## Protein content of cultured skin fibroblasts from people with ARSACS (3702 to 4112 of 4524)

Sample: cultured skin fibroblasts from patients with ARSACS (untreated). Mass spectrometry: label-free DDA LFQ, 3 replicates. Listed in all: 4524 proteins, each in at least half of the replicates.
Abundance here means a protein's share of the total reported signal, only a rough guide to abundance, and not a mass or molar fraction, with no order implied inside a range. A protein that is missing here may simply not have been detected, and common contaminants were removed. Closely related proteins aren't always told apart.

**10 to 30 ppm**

| gene | protein name |
| --- | --- |
| ABAT | 4-aminobutyrate aminotransferase, mitochondrial |
| ACBD6 | Acyl-CoA-binding domain-containing protein 6 |
| ACYP2 | Acylphosphatase-2 |
| ANAPC7 | Anaphase-promoting complex subunit 7 |
| ANKRD52 | Serine/threonine-protein phosphatase 6 regulatory ankyrin repeat subunit C |
| AP1S2 | AP-1 complex subunit sigma-2 |
| APAF1 | Apoptotic protease-activating factor 1 |
| AQR | RNA helicase aquarius |
| ARFGEF2 | Brefeldin A-inhibited guanine nucleotide-exchange protein 2 |
| ARHGAP24 | Rho GTPase-activating protein 24 |
| ARHGEF11 | Rho guanine nucleotide exchange factor 11 |
| ARID1A | AT-rich interactive domain-containing protein 1A |
| ARIH2 | E3 ubiquitin-protein ligase ARIH2 |
| ARK2N | Protein ARK2N |
| ASB6 | Ankyrin repeat and SOCS box protein 6 |
| ASPSCR1 | Tether containing UBX domain for GLUT4 |
| ATG9A | Autophagy-related protein 9A |
| ATL1 | Atlastin-1 |
| ATP11C | Phospholipid-transporting ATPase IG |
| ATP13A3 | Polyamine-transporting ATPase 13A3 |
| ATXN3 | Ataxin-3 |
| BAG1 | BAG family molecular chaperone regulator 1 |
| BAK1 | Bcl-2 homologous antagonist/killer |
| BAZ1B | Tyrosine-protein kinase BAZ1B |
| BECN1 | Beclin-1 |
| BICC1 | Protein bicaudal C homolog 1 |
| BIRC6 | Dual E2 ubiquitin-conjugating enzyme/E3 ubiquitin-protein ligase BIRC6 |
| BLOC1S5 | Biogenesis of lysosome-related organelles complex 1 subunit 5 |
| BNIP2 | BCL2/adenovirus E1B 19 kDa protein-interacting protein 2 |
| BTN2A1 | Butyrophilin subfamily 2 member A1 |
| BUD31 | Protein BUD31 homolog |
| C11orf54 | Ester hydrolase C11orf54 |
| C3orf38 | Uncharacterized protein C3orf38 |
| CALB2 | Calretinin |
| CAMK1/CAMK1D | Calcium/calmodulin-dependent protein kinase type 1 |
| CAMSAP2 | Calmodulin-regulated spectrin-associated protein 2 |
| CASP4/CASP5 | Caspase-4 |
| CASP8AP2 | CASP8-associated protein 2 |
| CBLB | E3 ubiquitin-protein ligase CBL-B |
| CC2D1A | Coiled-coil and C2 domain-containing protein 1A |
| CC2D1B | Coiled-coil and C2 domain-containing protein 1B |
| CCDC134 | Coiled-coil domain-containing protein 134 |
| CCN1 | CCN family member 1 |
| CCNDBP1 | Cyclin-D1-binding protein 1 |
| CCPG1 | Cell cycle progression protein 1 |
| CDC16 | Cell division cycle protein 16 homolog |
| CDC23 | Cell division cycle protein 23 homolog |
| CDC40 | Pre-mRNA-processing factor 17 |
| CDC73 | Parafibromin |
| CDR2 | Cerebellar degeneration-related protein 2 |
| CDR2L | Cerebellar degeneration-related protein 2-like |
| CEBPB | CCAAT/enhancer-binding protein beta |
| CEMIP2 | Cell surface hyaluronidase CEMIP2 |
| CEP192 | Centrosomal protein of 192 kDa |
| CEP97 | Centrosomal protein of 97 kDa |
| CGN | Cingulin |
| CHD2 | Chromodomain-helicase-DNA-binding protein 2 |
| CHUK | Inhibitor of nuclear factor kappa-B kinase subunit alpha |
| CIP2A | Protein CIP2A |
| CLASP2 | CLIP-associating protein 2 |
| CMTR1 | Cap-specific mRNA (nucleoside-2'-O-)-methyltransferase 1 |
| COG8 | Conserved oligomeric Golgi complex subunit 8 |
| COQ9 | Ubiquinone biosynthesis protein COQ9, mitochondrial |
| CORO2B | Coronin-2B |
| CPD | Carboxypeptidase D |
| CRADD | Death domain-containing protein CRADD |
| CREB1/CREM | Cyclic AMP-responsive element-binding protein 1 |
| CYP20A1 | Cytochrome P450 20A1 |
| DCAF6 | DDB1- and CUL4-associated factor 6 |
| DCAKD | Dephospho-CoA kinase domain-containing protein |
| DCP1A | mRNA-decapping enzyme 1A |
| DCTPP1 | dCTP pyrophosphatase 1 |
| DCUN1D3 | DCN1-like protein 3 |
| DCXR | L-xylulose reductase |
| DDX47 | Probable ATP-dependent RNA helicase DDX47 |
| DGAT1 | Diacylglycerol O-acyltransferase 1 |
| DHPS | Deoxyhypusine synthase |
| DHRS4/DHRS4L1 | Dehydrogenase/reductase SDR family member 4 |
| DHRSX | Polyprenol dehydrogenase |
| DHX38 | Pre-mRNA-splicing factor ATP-dependent RNA helicase PRP16 |
| DIAPH3 | Protein diaphanous homolog 3 |
| DNAAF5 | Dynein axonemal assembly factor 5 |
| DNAJC2 | DnaJ homolog subfamily C member 2 |
| DPCD | Protein DPCD |
| DPF2 | Zinc finger protein ubi-d4 |
| DPY19L1 | Dpy-19 like C-mannosyltransferase 1 |
| DR1 | Protein Dr1 |
| DYNC1I1 | Cytoplasmic dynein 1 intermediate chain 1 |
| EDEM3 | ER degradation-enhancing alpha-mannosidase-like protein 3 |
| EFR3A | Protein EFR3 homolog A |
| EGLN1 | Egl nine homolog 1 |
| EIF2AK4 | eIF-2-alpha kinase GCN2 |
| EIF2D | Eukaryotic translation initiation factor 2D |
| EIF4ENIF1 | Eukaryotic translation initiation factor 4E transporter |
| EIPR1 | EARP and GARP complex-interacting protein 1 |
| ELP3 | Elongator complex protein 3 |
| EPN2 | Epsin-2 |
| EVI5L | EVI5-like protein |
| EXOG | Nuclease EXOG, mitochondrial |
| EXOSC3 | Exosome complex component RRP40 |
| FAM120B | Constitutive coactivator of peroxisome proliferator-activated receptor gamma |
| FAM136A | Protein FAM136A |
| FAM20B | Glycosaminoglycan xylosylkinase |
| FAR1 | Fatty acyl-CoA reductase 1 |
| FBXO30 | F-box only protein 30 |
| FCHSD1 | F-BAR and double SH3 domains protein 1 |
| FERRY3 | Ferry endosomal RAB5 effector complex subunit 3 |
| FEZ2 | Fasciculation and elongation protein zeta-2 |
| FOCAD | Focadhesin |
| FSIP2 | Fibrous sheath-interacting protein 2 |
| FUCA1 | Tissue alpha-L-fucosidase |
| FUT11 | GDP-fucose protein O-fucosyltransferase 4 |
| GABPA | GA-binding protein alpha chain |
| GADD45GIP1 | Large ribosomal subunit protein mL64 |
| GALNT10 | Polypeptide N-acetylgalactosaminyltransferase 10 |
| GCDH | Glutaryl-CoA dehydrogenase, mitochondrial |
| GGA1 | ADP-ribosylation factor-binding protein GGA1 |
| GHITM | Growth hormone-inducible transmembrane protein |
| GLIPR1 | Glioma pathogenesis-related protein 1 |
| GLMN | Glomulin |
| GLYR1 | Cytokine-like nuclear factor N-PAC |
| GNB1L | Guanine nucleotide-binding protein subunit beta-like protein 1 |
| GNB2L1 |  |
| GORASP1 | Golgi reassembly-stacking protein 1 |
| GPKOW | G-patch domain and KOW motifs-containing protein |
| GPR180 | Integral membrane protein GPR180 |
| GPR89B/GPR89A | Golgi pH regulator B |
| GRAMD2B | GRAM domain-containing protein 2B |
| GREM1 | Gremlin-1 |
| GTF2A2 | Transcription initiation factor IIA subunit 2 |
| GTF2E2 | Transcription initiation factor IIE subunit beta |
| HDDC2 | 5'-deoxynucleotidase HDDC2 |
| HDDC3 | Guanosine-3',5'-bis(diphosphate) 3'-pyrophosphohydrolase MESH1 |
| HEATR3 | HEAT repeat-containing protein 3 |
| HEATR5B | HEAT repeat-containing protein 5B |
| HGH1 | Protein HGH1 homolog |
| HPF1 | Histone PARylation factor 1 |
| HRAS | GTPase HRas |
| HTT | Huntingtin |
| INPP5K | Inositol polyphosphate 5-phosphatase K |
| INTS9 | Integrator complex subunit 9 |
| IQGAP3 | Ras GTPase-activating-like protein IQGAP3 |
| IRF3 | Interferon regulatory factor 3 |
| ISCU | Iron-sulfur cluster assembly enzyme ISCU |
| ITPRID2 | Protein ITPRID2 |
| IVNS1ABP | Influenza virus NS1A-binding protein |
| JAM3 | Junctional adhesion molecule C |
| JUNB | Transcription factor JunB |
| KEAP1 | Kelch-like ECH-associated protein 1 |
| KIF7 | Kinesin-like protein KIF7 |
| KLHL22 | Kelch-like protein 22 |
| KRT19 | Keratin, type I cytoskeletal 19 |
| KRT7 | Keratin, type II cytoskeletal 7 |
| LACTB2 | Endoribonuclease LACTB2 |
| LARP6 | La-related protein 6 |
| LARS2 | Leucine--tRNA ligase, mitochondrial |
| LDLR | Low-density lipoprotein receptor |
| LEKR1 | Protein LEKR1 |
| LEO1 | RNA polymerase-associated protein LEO1 |
| LIX1L | LIX1-like protein |
| LOXL1 | Lysyl oxidase homolog 1 |
| LRCH3 | DISP complex protein LRCH3 |
| LRRC8A | Volume-regulated anion channel subunit LRRC8A |
| LUM | Lumican |
| LY6K | Lymphocyte antigen 6K |
| LYSMD2 | LysM and putative peptidoglycan-binding domain-containing protein 2 |
| MAD1L1 | Mitotic spindle assembly checkpoint protein MAD1 |
| MAIP1 | m-AAA protease-interacting protein 1, mitochondrial |
| MAN1A2 | Mannosyl-oligosaccharide 1,2-alpha-mannosidase IB |
| MAP3K2 | Mitogen-activated protein kinase kinase kinase 2 |
| MAP7D3 | MAP7 domain-containing protein 3 |
| MARCHF5 | E3 ubiquitin-protein ligase MARCHF5 |
| MBD2 | Methyl-CpG-binding domain protein 2 |
| MDFIC | MyoD family inhibitor domain-containing protein |
| MECP2 | Methyl-CpG-binding protein 2 |
| MED4 | Mediator of RNA polymerase II transcription subunit 4 |
| MET | Hepatocyte growth factor receptor |
| METTL1 | tRNA (guanine-N(7)-)-methyltransferase |
| METTL13 | eEF1A lysine and N-terminal methyltransferase |
| MFN1 | Mitofusin-1 |
| MFSD12 | Major facilitator superfamily domain-containing protein 12 |
| MGAT4B | Alpha-1,3-mannosyl-glycoprotein 4-beta-N-acetylglucosaminyltransferase B |
| MMAB | Corrinoid adenosyltransferase MMAB |
| MMUT | Methylmalonyl-CoA mutase, mitochondrial |
| MOCS3 | Adenylyltransferase and sulfurtransferase MOCS3 |
| MORF4L2 | Mortality factor 4-like protein 2 |
| MROH1 | Maestro heat-like repeat-containing protein family member 1 |
| MRPL11 | Large ribosomal subunit protein uL11m |
| MRPL33 | Large ribosomal subunit protein bL33m |
| MRPL38 | Large ribosomal subunit protein mL38 |
| MRPL48 | Large ribosomal subunit protein mL48 |
| MRPL53 | Large ribosomal subunit protein mL53 |
| MRPS15 | Small ribosomal subunit protein uS15m |
| MRPS28 | Small ribosomal subunit protein bS1m |
| MRPS30 | Large ribosomal subunit protein mL65 |
| MRPS33 | Small ribosomal subunit protein mS33 |
| MRPS5 | Small ribosomal subunit protein uS5m |
| MSH6 | DNA mismatch repair protein Msh6 |
| MT-ND1 | NADH-ubiquinone oxidoreductase chain 1 |
| MTA1 | Metastasis-associated protein MTA1 |
| MTM1 | Myotubularin |
| MTSS2 | Protein MTSS 2 |
| NAA25 | N-alpha-acetyltransferase 25, NatB auxiliary subunit |
| NAT14 | Probable N-acetyltransferase 14 |
| NAXD | ATP-dependent (S)-NAD(P)H-hydrate dehydratase |
| NDE1 | Nuclear distribution protein nudE homolog 1 |
| NDEL1 | Nuclear distribution protein nudE-like 1 |
| NDUFA3 | NADH dehydrogenase [ubiquinone] 1 alpha subcomplex subunit 3 |
| NECTIN2 | Nectin-2 |
| NELFB | Negative elongation factor B |
| NF1 | Neurofibromin |
| NFAT5 | Nuclear factor of activated T-cells 5 |
| NISCH | Nischarin |
| NME3 | Nucleoside diphosphate kinase 3 |
| NME7 | Nucleoside diphosphate kinase homolog 7 |
| NMRK1 | Nicotinamide riboside kinase 1 |
| NMT2 | Glycylpeptide N-tetradecanoyltransferase 2 |
| NRP2 | Neuropilin-2 |
| NT5C3B | 7-methylguanosine phosphate-specific 5'-nucleotidase |
| NT5DC1 | 5'-nucleotidase domain-containing protein 1 |
| NT5DC3 | 5'-nucleotidase domain-containing protein 3 |
| NUB1 | NEDD8 ultimate buster 1 |
| OPA3 | Optic atrophy 3 protein |
| OTUD6B | Deubiquitinase OTUD6B |
| P4HTM | Transmembrane prolyl 4-hydroxylase |
| PAAF1 | Proteasomal ATPase-associated factor 1 |
| PAK1IP1 | p21-activated protein kinase-interacting protein 1 |
| PANK4 | 4'-phosphopantetheine phosphatase |
| PBLD | Phenazine biosynthesis-like domain-containing protein |
| PC | Pyruvate carboxylase, mitochondrial |
| PCCB | Propionyl-CoA carboxylase beta chain, mitochondrial |
| PCM1 | Pericentriolar material 1 protein |
| PDE1C | Dual specificity calcium/calmodulin-dependent 3',5'-cyclic nucleotide phosphodiesterase 1C |
| PDE4DIP | Myomegalin |
| PDXP | Chronophin |
| PDZRN3 | E3 ubiquitin-protein ligase PDZRN3 |
| PEAK1 | Inactive tyrosine-protein kinase PEAK1 |
| PEX5 | Peroxisomal targeting signal 1 receptor |
| PHF5A | PHD finger-like domain-containing protein 5A |
| PHLDA2 | Pleckstrin homology-like domain family A member 2 |
| PI4K2B | Phosphatidylinositol 4-kinase type 2-beta |
| PI4KA | Phosphatidylinositol 4-kinase alpha |
| PI4KB | Phosphatidylinositol 4-kinase beta |
| PIGU | GPI-anchor transamidase component PIGU |
| PIK3R1 | Phosphatidylinositol 3-kinase regulatory subunit alpha |
| PLCB4 | 1-phosphatidylinositol 4,5-bisphosphate phosphodiesterase beta-4 |
| PLEKHF1 | Pleckstrin homology domain-containing family F member 1 |
| PLSCR3 | Phospholipid scramblase 3 |
| PLXNA3 | Plexin-A3 |
| POLD2 | DNA polymerase delta subunit 2 |
| POLR1E | DNA-directed RNA polymerase I subunit RPA49 |
| POLR2G | DNA-directed RNA polymerase II subunit RPB7 |
| POSTN | Periostin |
| PPIP5K2 | Inositol hexakisphosphate and diphosphoinositol-pentakisphosphate kinase 2 |
| PPOX | Protoporphyrinogen oxidase |
| PPP2R1B | Serine/threonine-protein phosphatase 2A 65 kDa regulatory subunit A beta isoform |
| PPP6R2 | Serine/threonine-protein phosphatase 6 regulatory subunit 2 |
| PRC1 | Protein regulator of cytokinesis 1 |
| PRRC2B | Protein PRRC2B |
| PTAR1 | Protein prenyltransferase alpha subunit repeat-containing protein 1 |
| PTEN | Phosphatidylinositol 3,4,5-trisphosphate 3-phosphatase and dual-specificity protein phosphatase PTEN |
| PTGFRN | Prostaglandin F2 receptor negative regulator |
| PTGR3 | Prostaglandin reductase 3 |
| PTPRK | Receptor-type tyrosine-protein phosphatase kappa |
| PUM2 | Pumilio homolog 2 |
| PUM3 | Pumilio homolog 3 |
| PUS7 | Pseudouridylate synthase 7 homolog |
| PXK | PX domain-containing protein kinase-like protein |
| RAB12 | Ras-related protein Rab-12 |
| RAB22A | Ras-related protein Rab-22A |
| RAB4B | Ras-related protein Rab-4B |
| RABEP2 | Rab GTPase-binding effector protein 2 |
| RABEPK | Rab9 effector protein with kelch motifs |
| RACGAP1 | Rac GTPase-activating protein 1 |
| RALGPS2 | Ras-specific guanine nucleotide-releasing factor RalGPS2 |
| RASA2 | Ras GTPase-activating protein 2 |
| RASAL2 | Ras GTPase-activating protein nGAP |
| RBPMS/RBPMS2 | RNA-binding protein with multiple splicing |
| RFC3 | Replication factor C subunit 3 |
| RFC5 | Replication factor C subunit 5 |
| RHBDF1 | Inactive rhomboid protein 1 |
| RINT1 | RAD50-interacting protein 1 |
| RIOK2 | Serine/threonine-protein kinase RIO2 |
| RMDN2 | Regulator of microtubule dynamics protein 2 |
| RNASEH2A | Ribonuclease H2 subunit A |
| RNF170 | E3 ubiquitin-protein ligase RNF170 |
| RNF214 | RING finger protein 214 |
| RNF31 | E3 ubiquitin-protein ligase RNF31 |
| RPP38 | Ribonuclease P protein subunit p38 |
| RPTOR | Regulatory-associated protein of mTOR |
| RRP7A | Ribosomal RNA-processing protein 7 homolog A |
| RTF2 | Replication termination factor 2 |
| RTN2 | Reticulon-2 |
| SAMD4A | Protein Smaug homolog 1 |
| SARS2 | Serine--tRNA ligase, mitochondrial |
| SBF1 | Myotubularin-related protein 5 |
| SCAF11 | Protein SCAF11 |
| SCAF8 | SR-related and CTD-associated factor 8 |
| SCIN | Scinderin |
| SDAD1 | Protein SDA1 homolog |
| SDC3 | Syndecan-3 |
| SEC22A | Vesicle-trafficking protein SEC22a |
| SELENOO | Protein adenylyltransferase SelO, mitochondrial |
| SENP3 | Sentrin-specific protease 3 |
| SGPL1 | Sphingosine-1-phosphate lyase 1 |
| SH3PXD2A | SH3 and PX domain-containing protein 2A |
| SHCBP1 | SHC SH2 domain-binding protein 1 |
| SHPK | Sedoheptulokinase |
| SIAE | Sialate O-acetylesterase |
| SIN3A | Paired amphipathic helix protein Sin3a |
| SIPA1L1 | Signal-induced proliferation-associated 1-like protein 1 |
| SLC12A9 | Solute carrier family 12 member 9 |
| SLC17A5 | Sialin |
| SLC38A10 | Solute carrier family 38 member 10 |
| SLC38A7 | Sodium-coupled neutral amino acid transporter 7 |
| SLC4A1AP | Kanadaptin |
| SLC4A7 | Sodium bicarbonate cotransporter 3 |
| SLMAP | Sarcolemmal membrane-associated protein |
| SMAP2 | Stromal membrane-associated protein 2 |
| SMARCD2 | SWI/SNF-related matrix-associated actin-dependent regulator of chromatin subfamily D member 2 |
| SMG8 | Nonsense-mediated mRNA decay factor SMG8 |
| SNX21 | Sorting nexin-21 |
| SOS1 | Son of sevenless homolog 1 |
| SPAG7 | Sperm-associated antigen 7 |
| SPC24 | Kinetochore protein Spc24 |
| SPHK1 | Sphingosine kinase 1 |
| SRPK2 | SRSF protein kinase 2 |
| STAT5A/STAT5B | Signal transducer and activator of transcription 5A |
| STAU2 | Double-stranded RNA-binding protein Staufen homolog 2 |
| STEAP3 | Metalloreductase STEAP3 |
| STK3/STK4 | Serine/threonine-protein kinase 3 |
| STX6 | Syntaxin-6 |
| STXBP5 | Syntaxin-binding protein 5 |
| SUPT6H | Transcription elongation factor SPT6 |
| SYMPK | Symplekin |
| SYNJ1 | Synaptojanin-1 |
| TACC3 | Transforming acidic coiled-coil-containing protein 3 |
| TANC1 | Protein TANC1 |
| TBC1D17 | TBC1 domain family member 17 |
| TBC1D24 | TBC1 domain family member 24 |
| TBC1D4 | TBC1 domain family member 4 |
| TBC1D8B | TBC1 domain family member 8B |
| TELO2 | Telomere length regulation protein TEL2 homolog |
| TERF2IP | Telomeric repeat-binding factor 2-interacting protein 1 |
| THBS2 | Thrombospondin-2 |
| THOC5 | THO complex subunit 5 |
| THTPA | Thiamine-triphosphatase |
| THYN1 | Thymocyte nuclear protein 1 |
| TIMM8B | Mitochondrial import inner membrane translocase subunit Tim8 B |
| TK1 | Thymidine kinase, cytosolic |
| TMED3 | Transmembrane emp24 domain-containing protein 3 |
| TMEM119 | Transmembrane protein 119 |
| TMEM222 | Transmembrane protein 222 |
| TMEM41A | Transmembrane protein 41A |
| TMEM97 | Sigma intracellular receptor 2 |
| TMT1A | Thiol S-methyltransferase TMT1A |
| TMUB2 | Transmembrane and ubiquitin-like domain-containing protein 2 |
| TNRC6B | Trinucleotide repeat-containing gene 6B protein |
| TPX2 | Targeting protein for Xklp2 |
| TRAF6 | TNF receptor-associated factor 6 |
| TRAPPC1 | Trafficking protein particle complex subunit 1 |
| TRAPPC12 | Trafficking protein particle complex subunit 12 |
| TRAPPC2L | Trafficking protein particle complex subunit 2-like protein |
| TRIM14 | Tripartite motif-containing protein 14 |
| TRIM5 | Tripartite motif-containing protein 5 |
| TRMT1 | tRNA (guanine(26)-N(2))-dimethyltransferase |
| TRMT6 | tRNA (adenine(58)-N(1))-methyltransferase non-catalytic subunit TRM6 |
| TSC2 | Tuberin |
| TTC4 | Tetratricopeptide repeat protein 4 |
| UBE2T | Ubiquitin-conjugating enzyme E2 T |
| UBL4A | Ubiquitin-like protein 4A |
| UBR2 | E3 ubiquitin-protein ligase UBR2 |
| UBR5 | E3 ubiquitin-protein ligase UBR5 |
| UBR7 | Putative E3 ubiquitin-protein ligase UBR7 |
| UBXN7 | UBX domain-containing protein 7 |
| UEVLD | Ubiquitin-conjugating enzyme E2 variant 3 |
| UHRF1 | E3 ubiquitin-protein ligase UHRF1 |
| UHRF2 | E3 ubiquitin-protein ligase UHRF2 |
| UNC119B | Protein unc-119 homolog B |
| UPP1 | Uridine phosphorylase 1 |
| URGCP | Up-regulator of cell proliferation |
| USP8 | Ubiquitin carboxyl-terminal hydrolase 8 |
| UTP11 | Probable U3 small nucleolar RNA-associated protein 11 |
| UTP18 | U3 small nucleolar RNA-associated protein 18 homolog |
| UTP3 | Something about silencing protein 10 |
| UTP4 | U3 small nucleolar RNA-associated protein 4 homolog |
| VIPAS39 | Spermatogenesis-defective protein 39 homolog |
| VMA12 | Vacuolar ATPase assembly protein VMA12 |
| VPS13C | Intermembrane lipid transfer protein VPS13C |
| VPS39 | Vam6/Vps39-like protein |
| VPS51 | Vacuolar protein sorting-associated protein 51 homolog |
| WDFY2 | WD repeat and FYVE domain-containing protein 2 |
| WDR3 | WD repeat-containing protein 3 |
| WDR36 | WD repeat-containing protein 36 |
| WDR37 | WD repeat-containing protein 37 |
| WDR48 | WD repeat-containing protein 48 |
| WDR6 | tRNA (34-2'-O)-methyltransferase regulator WDR6 |
| WDR74 | WD repeat-containing protein 74 |
| WTAP | Pre-mRNA-splicing regulator WTAP |
| XPO4 | Exportin-4 |
| YARS2 | Tyrosine--tRNA ligase, mitochondrial |
| YTHDF1 | YTH domain-containing family protein 1 |
| ZBTB8OS | Protein archease |
| ZC3H11A | Zinc finger CCCH domain-containing protein 11A |
| ZC3H4 | Zinc finger CCCH domain-containing protein 4 |
| ZC3H7B | Zinc finger CCCH domain-containing protein 7B |
| ZCCHC8 | Zinc finger CCHC domain-containing protein 8 |
| ZEB1 | Zinc finger E-box-binding homeobox 1 |
| ZFPL1 | Zinc finger protein-like 1 |
| ZFYVE16 | Zinc finger FYVE domain-containing protein 16 |
| ZNFX1 | NFX1-type zinc finger-containing protein 1 |